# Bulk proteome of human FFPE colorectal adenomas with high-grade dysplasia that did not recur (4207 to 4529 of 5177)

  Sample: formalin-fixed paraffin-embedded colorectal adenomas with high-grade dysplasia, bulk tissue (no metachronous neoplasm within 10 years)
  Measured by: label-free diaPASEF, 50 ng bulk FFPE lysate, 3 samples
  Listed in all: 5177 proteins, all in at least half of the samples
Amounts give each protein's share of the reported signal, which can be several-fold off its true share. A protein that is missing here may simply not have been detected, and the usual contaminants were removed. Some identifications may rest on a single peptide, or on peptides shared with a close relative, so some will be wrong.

Gene name	Accession	Abundance (ppm)	Detected in
KLHL36	Q8N4N3	20	3/3
SFXN2	Q96NB2	20	3/3
GNG2	P59768	20	3/3
AP1S2	P56377	20	2/3
CTNNA2	P26232	20	3/3
IGLV3-21	P80748	20	3/3
PNKD	Q8N490	20	3/3
SVIL	O95425	20	3/3
ELP1	O95163	20	3/3
CTSA	P10619	20	3/3
PWP1	Q13610	20	2/3
DTD1	Q8TEA8	20	3/3
THOC3	Q96J01	20	3/3
LOXL1	Q08397	20	2/3
TBC1D4	O60343	20	3/3
NOP9	Q86U38	20	3/3
CACYBP	Q9HB71	20	3/3
SAP30BP	J3QQJ0	20	3/3
ENGASE	Q8NFI3	20	3/3
MICALL1	Q8N3F8	20	3/3
P4HA1	P13674	20	2/3
PTPRA	P18433	19	3/3
TSR1	Q2NL82	19	3/3
XPO5	Q9HAV4	19	3/3
HSPA6	P17066	19	2/3
ATXN3	P54252	19	3/3
ITGB5	P18084	19	3/3
PTK2B	Q14289	19	3/3
SMG8	Q8ND04	19	3/3
CWC22	Q9HCG8	19	3/3
TAPBPL	Q9BX59	19	3/3
DNTTIP2	Q5QJE6	19	3/3
TMED3	Q9Y3Q3	19	3/3
IKBKB	O14920	19	3/3
RHPN2	Q8IUC4	19	3/3
MOCS3	O95396	19	3/3
ATAD3B	Q5T9A4	19	2/3
PECAM1	P16284	19	3/3
ENSA	O43768	19	3/3
FXR2	P51116	19	3/3
DCAF13	A0A087WT20	19	3/3
COMMD10	Q9Y6G5	19	3/3
RCN2	Q14257	19	3/3
XIAP	P98170	19	3/3
TCF25	Q9BQ70	19	3/3
EDC3	Q96F86	19	3/3
NIP7	Q9Y221	19	3/3
EXD2	Q9NVH0	19	3/3
TFB2M	Q9H5Q4	19	2/3
NQO2	P16083	19	2/3
RPAP3	Q9H6T3	19	3/3
WTAP	Q15007	19	3/3
SLC12A9	Q9BXP2	19	2/3
TRIM11	Q96F44	19	3/3
VRK3	Q8IV63	19	3/3
WDR5	P61964	19	3/3
SORT1	Q99523	19	3/3
RPUSD3	Q6P087	19	3/3
NLRX1	Q86UT6	19	3/3
GOSR1	E9PCW1	19	3/3
LSM1	O15116	19	3/3
EPM2AIP1	Q7L775	19	2/3
MACROD1	Q9BQ69	19	2/3
SCARB1	Q8WTV0	19	3/3
RBM6	P78332	19	3/3
TTC39A	Q5SRH9	19	3/3
IGSF8	Q969P0	19	3/3
SPEG	Q15772	19	3/3
RBM42	K7EP90	19	3/3
ARVCF	O00192	19	3/3
MXRA7	Q6ZR64	19	3/3
GGACT	Q9BVM4	19	2/3
GPX3	P22352	19	3/3
UCK2	Q9BZX2	19	3/3
ALG6	Q9Y672	19	2/3
FKBP10	Q96AY3	19	2/3
DMAP1	Q9NPF5	19	3/3
ALDH3B1	P43353	19	3/3
EXOSC5	Q9NQT4	19	3/3
SMYD5	Q6GMV2	19	3/3
PRPSAP1	Q14558	19	3/3
MAN2C1	Q9NTJ4	19	3/3
VPS35L	Q7Z3J2	19	3/3
DDB2	Q92466	19	2/3
CAMP	P49913	19	2/3
BMS1	Q14692	19	3/3
ERN2	Q76MJ5	19	3/3
ATG7	O95352	19	3/3
SEMA4G	Q9NTN9	19	3/3
SDAD1	Q9NVU7	19	3/3
RBM12B	Q8IXT5	19	3/3
PIK3R1	P27986	18	2/3
NT5C3A	Q9H0P0	18	3/3
CHST5	Q9GZS9	18	2/3
SCAF4	O95104	18	3/3
NT5DC2	Q9H857	18	2/3
TRMT112	Q9UI30	18	3/3
EPS8L1	Q8TE68	18	3/3
NDC1	Q9BTX1	18	3/3
TEX10	Q9NXF1	18	3/3
MTPAP	Q9NVV4	18	3/3
TK2	O00142	18	3/3
XPC	Q01831	18	3/3
RXRB	P28702	18	3/3
FUT6	P51993	18	3/3
ST3GAL4	Q11206	18	2/3
NUDCD3	Q8IVD9	18	3/3
ARMCX3	Q9UH62	18	3/3
GPR89A	B7ZAQ6	18	3/3
IKBKG	Q9Y6K9	18	3/3
PDZD8	Q8NEN9	18	3/3
CLASP2	E7ERI8	18	3/3
EGLN1	Q9GZT9	18	3/3
MPHOSPH10	O00566	18	3/3
UBQLN4	Q9NRR5	18	3/3
OPTN	Q96CV9	18	3/3
SETMAR	Q53H47	18	3/3
FN3K	Q9H479	18	3/3
CRBN	Q96SW2	18	3/3
SMAD2	Q15796	18	3/3
NCBP3	Q53F19	18	3/3
THOC1	Q96FV9	18	3/3
KPNA2	P52292	18	3/3
QTRT2	Q9H974	18	3/3
EEFSEC	P57772	18	3/3
TIPRL	O75663	18	3/3
FXN	Q16595	18	3/3
ITPA	Q9BY32	18	3/3
PDPK1	O15530	18	3/3
DCTD	P32321	18	3/3
CD46	P15529	18	3/3
ATXN3	A0A087X1A8	18	3/3
TRIM3	O75382	18	3/3
ZDHHC5	Q9C0B5	18	3/3
PTPRK	Q15262	18	3/3
ISCA2	Q86U28	18	3/3
MDC1	Q14676	18	3/3
CFL2	Q9Y281	18	3/3
JAK1	P23458	18	3/3
CCDC50	Q8IVM0	18	3/3
SAP18	O00422	18	3/3
CHD1L	Q86WJ1	18	3/3
BAG1	Q99933	18	3/3
CMIP	Q8IY22	18	3/3
CELSR2	Q9HCU4	18	3/3
ATM	Q13315	18	3/3
DOK2	O60496	18	3/3
GAN	Q9H2C0	18	3/3
EIF3M	Q7L2H7	18	3/3
FMO5	P49326	18	3/3
FAM169A	Q9Y6X4	18	2/3
RBM26	Q5T8P6	18	3/3
NCF2	P19878	18	3/3
BIRC6	Q9NR09	18	3/3
MAP4K4	O95819	18	3/3
ASNS	P08243	18	3/3
SEC62	Q99442	18	2/3
NUP188	Q5SRE5	18	3/3
SMAD5	Q99717	18	3/3
SETD1A	O15047	18	3/3
NOX1	Q9Y5S8	18	2/3
MDN1	Q9NU22	18	3/3
DCTN4	Q9UJW0	18	3/3
DCP1B	Q8IZD4	18	3/3
C2	A0A0G2JL69	17	2/3
IFRD2	Q12894	17	3/3
PDZK1IP1	Q13113	17	3/3
GBP2	P32456	17	3/3
MAN1B1	Q9UKM7	17	3/3
INTS13	Q9NVM9	17	3/3
GK3	Q14409	17	2/3
DHFR	P00374	17	3/3
PIK3C3	Q8NEB9	17	3/3
PDZD11	Q5EBL8	17	3/3
RAVER2	Q9HCJ3	17	3/3
SNX8	Q9Y5X2	17	2/3
EHBP1L1	Q8N3D4	17	3/3
MVB12A	Q96EY5	17	3/3
SUGP1	Q8IWZ8	17	3/3
URB2	Q14146	17	3/3
LCP2	Q13094	17	3/3
ATG5	Q9H1Y0	17	3/3
DDX60	Q8IY21	17	3/3
TJAP1	Q5JTD0	17	3/3
NOSTRIN	Q8IVI9	17	2/3
VPS39	Q96JC1	17	3/3
NUDT16L1	Q9BRJ7	17	3/3
DNAJC11	Q9NVH1	17	3/3
SMPD3	Q9NY59	17	3/3
MTRES1	A0A0D9SEI0	17	3/3
SRCAP	Q6ZRS2	17	3/3
CLPTM1L	Q96KA5	17	3/3
CD48	P09326	17	2/3
SEPHS2	Q99611	17	3/3
TRIM22	Q8IYM9	17	2/3
PPP4R1	Q8TF05	17	3/3
PHPT1	Q9NRX4	17	3/3
EFEMP2	O95967	17	3/3
ADAM17	P78536	17	3/3
RNF14	Q9UBS8	17	3/3
HPS6	Q86YV9	17	3/3
ATP2C1	P98194	17	3/3
ILVBL	A1L0T0	17	3/3
CSNK1A1L	Q8N752	17	3/3
BCCIP	Q9P287	17	3/3
NRM	Q8IXM6	17	3/3
MALSU1	Q96EH3	17	3/3
CSNK1G3	Q9Y6M4	17	3/3
CNOT2	Q9NZN8	17	3/3
FUCA2	Q9BTY2	17	3/3
KATNIP	O60303	17	3/3
ELF3	P78545	17	3/3
CYP3A5	P20815	17	2/3
SIPA1L3	O60292	17	3/3
VPS72	Q15906	17	3/3
RRAGA	Q7L523	17	3/3
TMC6	Q7Z403	17	3/3
VPS45	Q9NRW7	17	3/3
CPQ	Q9Y646	17	3/3
MCRIP2	Q9BUT9	17	2/3
BCAM	P50895	17	2/3
CAAP1	Q9H8G2	17	2/3
ANAPC1	Q9H1A4	17	3/3
RAB1B	Q9H0U4	17	3/3
FMNL2	Q96PY5	17	2/3
NOL9	Q5SY16	17	3/3
GMIP	Q9P107	17	3/3
VPS26C	O14972	17	2/3
TRMT6	Q9UJA5	17	3/3
EPB42	P16452	17	2/3
MAP2K6	P52564	17	2/3
RAB9A	P51151	17	3/3
SDHAF4	Q5VUM1	17	3/3
MATN2	O00339	17	2/3
SDR39U1	Q9NRG7	17	2/3
DNAJC1	Q96KC8	17	2/3
TMEM165	Q9HC07	17	3/3
CUL7	Q14999	17	3/3
MPP1	Q00013	17	3/3
RMND1	Q9NWS8	17	3/3
ACTR1B	P42025	16	3/3
KHDRBS3	O75525	16	3/3
MTOR	P42345	16	3/3
GTF3C3	Q9Y5Q9	16	3/3
ANKS1A	Q92625	16	3/3
RGS10	O43665	16	3/3
EMC7	Q9NPA0	16	2/3
MAK16	Q9BXY0	16	3/3
MORC3	Q14149	16	3/3
PDCL	Q13371	16	3/3
UBE2J1	Q9Y385	16	3/3
TIMM23B	Q5SRD1	16	3/3
CERT1	Q9Y5P4	16	3/3
DNAJC10	Q8IXB1	16	3/3
HAT1	O14929	16	3/3
MRM1	Q6IN84	16	3/3
GALNT6	Q8NCL4	16	3/3
RAP1GAP	P47736	16	3/3
HMOX1	P09601	16	3/3
AP3M1	Q9Y2T2	16	3/3
SLC25A20	O43772	16	3/3
PAFAH2	Q99487	16	3/3
PIEZO1	Q92508	16	3/3
BPHL	Q86WA6	16	3/3
MSRA	Q9UJ68	16	3/3
CEPT1	Q9Y6K0	16	2/3
POP7	O75817	16	3/3
A0A087WZ62	A0A087WZ62	16	3/3
BMP2K	Q9NSY1	16	3/3
HYI	F6UJY1	16	2/3
C6orf132	Q5T0Z8	16	3/3
EDEM3	Q9BZQ6	16	3/3
ACOX1	Q15067	16	3/3
FAM83E	Q2M2I3	16	3/3
RRP15	Q9Y3B9	16	3/3
ERC1	Q8IUD2	16	2/3
RANBP10	Q6VN20	16	3/3
PLEKHA1	Q9HB21	16	3/3
GOLGA1	Q92805	16	3/3
DCAF1	Q9Y4B6	16	2/3
TCEA3	O75764	16	3/3
ELAC1	Q9H777	16	2/3
PPP2R5C	Q13362	16	3/3
CTH	P32929	16	3/3
NAGLU	P54802	16	3/3
GUCY2C	P25092	16	3/3
MTMR14	Q8NCE2	16	3/3
PCF11	O94913	16	3/3
FECH	P22830	16	3/3
HMBS	P08397	16	3/3
NDUFAF7	Q7L592	16	3/3
PHACTR4	Q8IZ21	16	3/3
SEC13	P55735	16	3/3
GPC4	O75487	16	3/3
SEH1L	Q96EE3	16	3/3
IMPACT	Q9P2X3	16	3/3
TAF7	Q15545	16	3/3
ACP2	P11117	16	3/3
IRAG2	A0A1B0GU45	16	2/3
VPS13A	Q96RL7	16	3/3
TIMMDC1	C9JU35	16	3/3
MRPS21	P82921	16	3/3
M6PR	P20645	16	3/3
DHX8	Q14562	16	2/3
TOE1	Q96GM8	16	3/3
IQGAP3	Q86VI3	16	2/3
KDM5C	P41229	16	3/3
CRTAP	O75718	16	3/3
CHURC1	Q8WUH1	16	2/3
TBK1	Q9UHD2	16	3/3
VCPIP1	Q96JH7	16	3/3
APOD	P05090	15	3/3
NFYB	F8VSL3	15	3/3
PIGO	Q8TEQ8	15	3/3
GNPDA2	Q8TDQ7	15	3/3
SDCBP2	Q9H190	15	2/3
NFU1	Q9UMS0	15	3/3
ZC3HC1	Q86WB0	15	3/3
HSD17B2	P37059	15	3/3
INTS6	Q9UL03	15	3/3
IGF2BP3	O00425	15	3/3
UBE2G1	P62253	15	3/3
DOCK10	Q96BY6	15	2/3